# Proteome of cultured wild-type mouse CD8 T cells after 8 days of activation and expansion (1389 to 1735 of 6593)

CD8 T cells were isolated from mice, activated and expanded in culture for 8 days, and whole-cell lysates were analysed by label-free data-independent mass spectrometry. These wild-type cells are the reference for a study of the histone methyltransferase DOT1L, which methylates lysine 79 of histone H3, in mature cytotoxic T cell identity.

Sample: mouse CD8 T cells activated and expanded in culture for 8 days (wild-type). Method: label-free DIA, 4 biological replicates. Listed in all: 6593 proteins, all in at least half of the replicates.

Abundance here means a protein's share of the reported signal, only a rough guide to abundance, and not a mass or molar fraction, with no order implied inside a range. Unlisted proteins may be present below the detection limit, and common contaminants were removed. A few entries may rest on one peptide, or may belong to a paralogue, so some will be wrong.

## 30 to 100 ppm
* Acad9 – Complex I assembly factor ACAD9, mitochondrial
* Acsl1/Acsl5 – Long-chain-fatty-acid--CoA ligase 1
* Acsl5 – Long-chain-fatty-acid--CoA ligase 5
* Adk – Adenosine kinase
* Adprh – ADP-ribosylhydrolase ARH1
* Akap13 – A-kinase anchor protein 13
* Akr1c13 – Aldo-keto reductase family 1 member C13
* Aldh1b1 – Aldehyde dehydrogenase X, mitochondrial
* Aldh2 – Aldehyde dehydrogenase, mitochondrial
* Alg5 – Dolichyl-phosphate beta-glucosyltransferase
* Alg8 – Dolichyl pyrophosphate Glc1Man9GlcNAc2 alpha-1,3-glucosyltransferase
* Ampd2 – AMP deaminase 2
* Anxa1 – Annexin A1
* Ap1m1 – AP-1 complex subunit mu-1
* Ap1s1 – AP-1 complex subunit sigma-1A
* Ap2a1 – AP-2 complex subunit alpha-1
* Ap2a2 – AP-2 complex subunit alpha-2
* Ap3b1 – AP-3 complex subunit beta-1
* Ap3s1 – AP-3 complex subunit sigma-1
* Apbb1ip – Amyloid beta A4 precursor protein-binding family B member 1-interacting protein
* Apeh – Acylamino-acid-releasing enzyme
* Apobec3 – DNA dC->dU-editing enzyme APOBEC-3
* Arhgap15 – Rho GTPase-activating protein 15
* Arhgef6/Arhgef7 – Rho guanine nucleotide exchange factor 6
* Arid1a – AT-rich interactive domain-containing protein 1A
* Arl3 – ADP-ribosylation factor-like protein 3
* Arl6ip6 – ADP-ribosylation factor-like protein 6-interacting protein 6
* Armc10 – Armadillo repeat-containing protein 10
* Arpc1a – Actin-related protein 2/3 complex subunit 1A
* Arpp19 – cAMP-regulated phosphoprotein 19
* Atad3a – ATPase family AAA domain-containing protein 3A
* Atp2a3 – Sarcoplasmic/endoplasmic reticulum calcium ATPase 3
* Atp2b1/Atp2b4 – Plasma membrane calcium-transporting ATPase 1
* Atp6v0d1 – V-type proton ATPase subunit d 1
* Bak1 – Bcl-2 homologous antagonist/killer
* Bcl10 – B-cell lymphoma/leukemia 10
* Bcl2l11 – Bcl-2-like protein 11
* Bola1 – BolA-like protein 1
* Bop1 – Ribosome biogenesis protein BOP1
* Brd4 – Bromodomain-containing protein 4
* C1qbp – Complement component 1 Q subcomponent-binding protein, mitochondrial
* Cab39/Cab39l – Calcium-binding protein 39
* Camk4/Ripk2 – Calcium/calmodulin-dependent protein kinase type IV
* Carm1 – Histone-arginine methyltransferase CARM1
* Casp8 – Caspase-8
* Cbr1 – Carbonyl reductase [NADPH] 1
* Cbx1 – Chromobox protein homolog 1
* Cbx4 – E3 SUMO-protein ligase CBX4
* Cc2d1b – Coiled-coil and C2 domain-containing protein 1B
* Ccar2 – Cell cycle and apoptosis regulator protein 2
* Ccdc88b – Coiled-coil domain-containing protein 88B
* Ccs – Copper chaperone for superoxide dismutase
* Cd247 – T-cell surface glycoprotein CD3 zeta chain
* Cdca8 – Borealin
* Cggbp1 – CGG triplet repeat-binding protein 1
* Chchd2 – Coiled-coil-helix-coiled-coil-helix domain-containing protein 2
* Cherp – Calcium homeostasis endoplasmic reticulum protein
* Chmp1a – Charged multivesicular body protein 1a
* Chmp2a – Charged multivesicular body protein 2a
* Chmp3 – Charged multivesicular body protein 3
* Chtop – Chromatin target of PRMT1 protein
* Clic4 – Chloride intracellular channel protein 4
* Cmas – N-acylneuraminate cytidylyltransferase
* Cops4 – COP9 signalosome complex subunit 4
* Cops6 – COP9 signalosome complex subunit 6
* Copz1 – Coatomer subunit zeta-1
* Cox7c – Cytochrome c oxidase subunit 7C, mitochondrial
* Cpsf3 – Cleavage and polyadenylation specificity factor subunit 3
* Cr1l – Complement component receptor 1-like protein
* Csrp1 – Cysteine and glycine-rich protein 1
* Cstf1 – Cleavage stimulation factor subunit 1
* Cstf2 – Cleavage stimulation factor subunit 2
* Ctbp1/Ctbp2 – C-terminal-binding protein 1
* Ctla2a/Ctla2b – Protein CTLA-2-alpha
* Ctps1 – CTP synthase 1
* Ctsw – Cathepsin W
* Cul4b – Cullin-4B
* Dad1 – Dolichyl-diphosphooligosaccharide--protein glycosyltransferase subunit DAD1
* Dap – Death-associated protein 1
* Ddx18 – ATP-dependent RNA helicase DDX18
* Ddx27 – Probable ATP-dependent RNA helicase DDX27
* Ddx42 – ATP-dependent RNA helicase DDX42
* Decr1 – 2,4-dienoyl-CoA reductase [(3E)-enoyl-CoA-producing], mitochondrial
* Denr – Density-regulated protein
* Dgka – Diacylglycerol kinase alpha
* Diaph1 – Protein diaphanous homolog 1
* Dis3 – Exosome complex exonuclease RRP44
* Dmap1 – DNA methyltransferase 1-associated protein 1
* Dnpep – Aspartyl aminopeptidase
* Dnttip2 – Deoxynucleotidyltransferase terminal-interacting protein 2
* Dok2 – Docking protein 2
* Dpm1 – Dolichol-phosphate mannosyltransferase subunit 1
* Drap1 – Dr1-associated corepressor
* Dtd2 – D-aminoacyl-tRNA deacylase 2
* Dync1li1 – Cytoplasmic dynein 1 light intermediate chain 1
* Ecpas – Proteasome adapter and scaffold protein ECM29
* Ehd3/Ehd1 – EH domain-containing protein 3
* Eif1a/Eif1ax – Eukaryotic translation initiation factor 1A
* Eif4g2 – Eukaryotic translation initiation factor 4 gamma 2
* Eif5b – Eukaryotic translation initiation factor 5B
* Emc1 – ER membrane protein complex subunit 1
* Emc8 – ER membrane protein complex subunit 8
* Emd – Emerin
* Eny2 – Transcription and mRNA export factor ENY2
* Erh – Enhancer of rudimentary homolog
* Ermp1 – Endoplasmic reticulum metallopeptidase 1
* Erp29 – Endoplasmic reticulum resident protein 29
* Ethe1 – Persulfide dioxygenase ETHE1, mitochondrial
* Exosc9 – Exosome complex component RRP45
* Fabp5 – Fatty acid-binding protein 5
* FAM120A – Constitutive coactivator of PPAR-gamma-like protein 1
* Fam162a – Protein FAM162A
* Fanci – Fanconi anemia group I protein homolog
* Farsa – Phenylalanine--tRNA ligase alpha subunit
* Fip1l1 – Pre-mRNA 3'-end-processing factor FIP1
* Flii – Protein flightless-1 homolog
* Flot1 – Flotillin-1
* Foxp1 – Forkhead box protein P1
* Ftsj3 – pre-rRNA 2'-O-ribose RNA methyltransferase FTSJ3
* G3bp2/G3bp1 – Ras GTPase-activating protein-binding protein 2
* Gapvd1 – GTPase-activating protein and VPS9 domain-containing protein 1
* Gatad2a – Transcriptional repressor p66 alpha
* Gatd3 – Glutamine amidotransferase-like class 1 domain-containing protein 3, mitochondrial
* Gcn1 – Stalled ribosome sensor GCN1
* Get3 – ATPase GET3
* Gimap8 – GTPase IMAP family member 8
* Glo1 – Lactoylglutathione lyase
* Glyr1 – Cytokine-like nuclear factor N-PAC
* Gnai3 – Guanine nucleotide-binding protein G(i) subunit alpha-3
* Gpsm3 – G-protein-signaling modulator 3
* Grk2 – Beta-adrenergic receptor kinase 1
* Gsn – Gelsolin
* Gtf2f1 – General transcription factor IIF subunit 1
* Gusb – Beta-glucuronidase
* Hdgfl2 – Hepatoma-derived growth factor-related protein 2
* Hdhd5 – Haloacid dehalogenase-like hydrolase domain-containing 5
* Hdlbp – Vigilin
* Hm13 – Signal peptide peptidase
* Hmgn2 – Non-histone chromosomal protein HMG-17
* Hmox2 – Heme oxygenase 2
* Hsd17b12 – Very-long-chain 3-oxoacyl-CoA reductase
* Hspa14 – Heat shock 70 kDa protein 14
* Hspbp1 – Hsp70-binding protein 1
* Idh1/Idh2 – Isocitrate dehydrogenase [NADP] cytoplasmic
* Idi1 – Isopentenyl-diphosphate Delta-isomerase 1
* Igbp1 – Immunoglobulin-binding protein 1
* Iigp1 – Interferon-inducible GTPase 1
* Imp4 – U3 small nucleolar ribonucleoprotein protein IMP4
* Itpa – Inosine triphosphate pyrophosphatase
* Jpt1 – Jupiter microtubule associated homolog 1
* Kbtbd11 – Kelch repeat and BTB domain-containing protein 11
* Kdm2a – Lysine-specific demethylase 2A
* Kdm2b – Lysine-specific demethylase 2B
* Kif2a/Kif2c – Kinesin-like protein KIF2A
* Kif5b – Kinesin-1 heavy chain
* Kpna2 – Importin subunit alpha-1
* Lef1/Tcf7 – Lymphoid enhancer-binding factor 1
* Leo1 – RNA polymerase-associated protein LEO1
* Lims1 – LIM and senescent cell antigen-like-containing domain protein 1
* Lman1 – Protein ERGIC-53
* Lmf2 – Lipase maturation factor 2
* Lrrc47 – Leucine-rich repeat-containing protein 47
* Magt1 – Dolichyl-diphosphooligosaccharide--protein glycosyltransferase subunit MAGT1
* Man2b1 – Lysosomal alpha-mannosidase
* Map1s – Microtubule-associated protein 1S
* Max – Protein max
* Med15 – Mediator of RNA polymerase II transcription subunit 15
* Mfap1a/Mfap1b – Microfibrillar-associated protein 1A
* Mndal – Myeloid cell nuclear differentiation antigen-like protein
* Mogs – Mannosyl-oligosaccharide glucosidase
* Mri1 – Methylthioribose-1-phosphate isomerase
* Mrpl17 – Large ribosomal subunit protein bL17m
* Mrpl37 – Large ribosomal subunit protein mL37
* Mrpl38 – Large ribosomal subunit protein mL38
* Mrps16 – Small ribosomal subunit protein bS16m
* Mrps34 – Small ribosomal subunit protein mS34
* Mrps5 – Small ribosomal subunit protein uS5m
* Mtch1 – Mitochondrial carrier homolog 1
* Mthfd2 – Bifunctional methylenetetrahydrofolate dehydrogenase/cyclohydrolase, mitochondrial
* Mydgf – Myeloid-derived growth factor
* Mylk – Myosin light chain kinase, smooth muscle
* Myo1e/Myo1f – Unconventional myosin-Ie
* Myo1f – Unconventional myosin-If
* Nap1l4 – Nucleosome assembly protein 1-like 4
* Naxe – NAD(P)H-hydrate epimerase
* Ncbp1 – Nuclear cap-binding protein subunit 1
* Nck1 – SH2/SH3 adapter protein Nck1
* Nckap1/Nckap1l – Nck-associated protein 1
* Nckap1l – Nck-associated protein 1-like
* Ncln – BOS complex subunit NCLN
* Ndufa1 – NADH dehydrogenase [ubiquinone] 1 alpha subcomplex subunit 1
* Ndufa10 – NADH dehydrogenase [ubiquinone] 1 alpha subcomplex subunit 10, mitochondrial
* Ndufa8 – NADH dehydrogenase [ubiquinone] 1 alpha subcomplex subunit 8
* Ndufa9 – NADH dehydrogenase [ubiquinone] 1 alpha subcomplex subunit 9, mitochondrial
* Ndufb1 – NADH dehydrogenase [ubiquinone] 1 beta subcomplex subunit 1
* Ndufb10 – NADH dehydrogenase [ubiquinone] 1 beta subcomplex subunit 10
* Ndufb8 – NADH dehydrogenase [ubiquinone] 1 beta subcomplex subunit 8, mitochondrial
* Ndufv2 – NADH dehydrogenase [ubiquinone] flavoprotein 2, mitochondrial
* Nek6/Nek7 – Serine/threonine-protein kinase Nek6
* Nfatc2 – Nuclear factor of activated T-cells, cytoplasmic 2
* Nifk – MKI67 FHA domain-interacting nucleolar phosphoprotein
* Nipsnap1 – Protein NipSnap homolog 1
* Nop10 – H/ACA ribonucleoprotein complex subunit 3
* Nop16 – Nucleolar protein 16
* Nop2 – 28S rRNA (cytosine-C(5))-methyltransferase
* Npepps – Puromycin-sensitive aminopeptidase
* Nptn – Neuroplastin
* Nsf – Vesicle-fusing ATPase
* Nt5c3b – 7-methylguanosine phosphate-specific 5'-nucleotidase
* Ntan1 – Protein N-terminal asparagine amidohydrolase
* Nubp2 – Cytosolic Fe-S cluster assembly factor NUBP2
* Nup155 – Nuclear pore complex protein Nup155
* Nup88 – Nuclear pore complex protein Nup88
* Nxf1 – Nuclear RNA export factor 1
* Ogt – UDP-N-acetylglucosamine--peptide N-acetylglucosaminyltransferase 110 kDa subunit
* Pabpn1 – Polyadenylate-binding protein 2
* Padi2 – Protein-arginine deiminase type-2
* Pak1ip1 – p21-activated protein kinase-interacting protein 1
* Parp1 – Poly [ADP-ribose] polymerase 1
* Pcyox1 – Prenylcysteine oxidase 1
* Pdap1 – 28 kDa heat- and acid-stable phosphoprotein
* Pdcd6 – Programmed cell death protein 6
* Pdcl3 – Phosducin-like protein 3
* Pds5b – Sister chromatid cohesion protein PDS5 homolog B
* Pfdn1 – Prefoldin subunit 1
* Pgm2 – Phosphopentomutase
* Phactr4 – Phosphatase and actin regulator 4
* Phf6 – PHD finger protein 6
* Pias4 – E3 SUMO-protein ligase PIAS4
* Pigt – GPI-anchor transamidase component PIGT
* Plcg1 – 1-phosphatidylinositol 4,5-bisphosphate phosphodiesterase gamma-1
* Plcl2 – Inactive phospholipase C-like protein 2
* Pml – Protein PML
* Pmm1/Pmm2 – Phosphomannomutase 1
* Pmm2 – Phosphomannomutase 2
* Pola2 – DNA polymerase alpha subunit B
* Polr2a – DNA-directed RNA polymerase II subunit RPB1
* Por – NADPH--cytochrome P450 reductase
* Ppig – Peptidyl-prolyl cis-trans isomerase G
* Ppp1r7 – Protein phosphatase 1 regulatory subunit 7
* Ppp3ca – Protein phosphatase 3 catalytic subunit alpha
* Prim2 – DNA primase large subunit
* Prkacb – cAMP-dependent protein kinase catalytic subunit beta
* Prkrip1 – PRKR-interacting protein 1
* Prp4k – Serine/threonine-protein kinase PRP4 homolog
* Prpf3 – U4/U6 small nuclear ribonucleoprotein Prp3
* Prpf4 – U4/U6 small nuclear ribonucleoprotein Prp4
* Prrc2a – Protein PRRC2A
* Psmb5 – Proteasome subunit beta type-5
* Psmg1 – Proteasome assembly chaperone 1
* Ptges2 – Prostaglandin E synthase 2
* Ptpn1 – Tyrosine-protein phosphatase non-receptor type 1
* Pts – 6-pyruvoyl tetrahydrobiopterin synthase
* Pum3 – Pumilio homolog 3
* Pura – Transcriptional activator protein Pur-alpha
* Pycr3 – Pyrroline-5-carboxylate reductase 3
* Pym1 – Partner of Y14 and mago
* Q6PIU9 – Uncharacterized protein FLJ45252 homolog
* Qdpr – Dihydropteridine reductase
* Rab21 – Ras-related protein Rab-21
* Rab27b/Rab27a – Ras-related protein Rab-27B
* Rab8b – Ras-related protein Rab-8B
* Rad21 – Double-strand-break repair protein rad21 homolog
* Rap1b – Ras-related protein Rap-1b
* Rbm10 – RNA-binding protein 10
* Rcsd1 – CapZ-interacting protein
* Rel/Rela – Proto-oncogene c-Rel
* Rer1 – Protein RER1
* Rfc1 – Replication factor C subunit 1
* Rfc2 – Replication factor C subunit 2
* Rhot2 – Mitochondrial Rho GTPase 2
* Ric8a – Chaperone Ric-8A
* Riox2 – Ribosomal oxygenase 2
* Ripk3 – Receptor-interacting serine/threonine-protein kinase 3
* Rnaseh2c – Ribonuclease H2 subunit C
* Rnmt – mRNA cap guanine-N(7) methyltransferase
* Rps27l – Small ribosomal subunit protein eS27-like
* Rrp12 – RRP12-like protein
* Rrp1b – Ribosomal RNA processing protein 1 homolog B
* Rrp9 – U3 small nucleolar RNA-interacting protein 2
* Rrs1 – Ribosome biogenesis regulatory protein homolog
* Sart3 – Spliceosome associated factor 3, U4/U6 recycling protein
* Sec23ip – SEC23-interacting protein
* Sec31a – Protein transport protein Sec31A
* Sema4d – Semaphorin-4D
* Septin2 – Septin-2
* Serf2 – Small EDRK-rich factor 2
* Serpinb1a – Leukocyte elastase inhibitor A
* Serpinb6 – Serpin B6
* Sf3a2 – Splicing factor 3A subunit 2
* Sf3b4 – Splicing factor 3B subunit 4
* Shcbp1 – SHC SH2 domain-binding protein 1
* Sipa1 – Signal-induced proliferation-associated protein 1
* Slc25a24 – Mitochondrial adenyl nucleotide antiporter SLC25A24
* Smarcc2 – SWI/SNF complex subunit SMARCC2
* Smarce1 – SWI/SNF-related matrix-associated actin-dependent regulator of chromatin subfamily E member 1
* Smn1 – Survival motor neuron protein
* Snw1 – SNW domain-containing protein 1
* Snx5 – Sorting nexin-5
* Sra1 – Steroid receptor RNA activator 1
* Srp68 – Signal recognition particle subunit SRP68
* Ssr4 – Translocon-associated protein subunit delta
* Stat3 – Signal transducer and activator of transcription 3
* Stat4 – Signal transducer and activator of transcription 4
* Stk10 – Serine/threonine-protein kinase 10
* Stk39 – STE20/SPS1-related proline-alanine-rich protein kinase
* Sts – Steryl-sulfatase
* Supt5h – Transcription elongation factor SPT5
* Sympk – Symplekin
* Tamm41 – Phosphatidate cytidylyltransferase, mitochondrial
* Tbc1d15 – TBC1 domain family member 15
* Tfam – Transcription factor A, mitochondrial
* Them6 – Protein THEM6
* Tial1 – Nucleolysin TIAR
* Tiprl – TIP41-like protein
* Tm9sf2 – Transmembrane 9 superfamily member 2
* Tmx3 – Protein disulfide-isomerase TMX3
* Tomm34 – Mitochondrial import receptor subunit TOM34
* Trip13 – Pachytene checkpoint protein 2 homolog
* Trpv2 – Transient receptor potential cation channel subfamily V member 2
* Tsfm – Elongation factor Ts, mitochondrial
* Ttll12 – Tubulin--tyrosine ligase-like protein 12
* Tubg1 – Tubulin gamma-1 chain
* Tyms – Thymidylate synthase
* U2af1l4/U2af1 – Splicing factor U2AF 26 kDa subunit
* Uba3 – NEDD8-activating enzyme E1 catalytic subunit
* Ubald2 – UBA-like domain-containing protein 2
* Ubap2l – Ubiquitin-associated protein 2-like
* Ubl4a – Ubiquitin-like protein 4A
* Ubl5 – Ubiquitin-like protein 5
* Ubqln2 – Ubiquilin-2
* Ubxn1 – UBX domain-containing protein 1
* Ufc1 – Ubiquitin-fold modifier-conjugating enzyme 1
* Ufd1 – Ubiquitin recognition factor in ER-associated degradation protein 1
* Ufm1 – Ubiquitin-fold modifier 1
* Uqcrq – Cytochrome b-c1 complex subunit 8
* Uso1 – General vesicular transport factor p115
* Utp20 – Small subunit processome component 20 homolog
* Vapb – Vesicle-associated membrane protein-associated protein B
* Vwa5a – von Willebrand factor A domain-containing protein 5A
* Wasf2 – Actin-binding protein WASF2
* Wdr37 – WD repeat-containing protein 37
* Xrcc5 – X-ray repair cross-complementing protein 5
* Yy1 – Transcriptional repressor protein YY1
* Zbp1 – Z-DNA-binding protein 1
* Zbtb8os – Protein archease
* Zpr1 – Zinc finger protein ZPR1